**Danio rerio ankrd13a, Ankyrin repeat domain 13A**

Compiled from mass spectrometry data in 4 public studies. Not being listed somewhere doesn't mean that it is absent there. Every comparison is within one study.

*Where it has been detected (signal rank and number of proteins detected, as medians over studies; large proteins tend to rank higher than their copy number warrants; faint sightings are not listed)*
sperm	rank 1700 of 4700 (1 study)
larval trunk	rank 2100 of 5700 (1 study)
embryo	rank 2000 of 3800 (1 study)
PAC2 cells	rank 4100 of 6400 (1 study)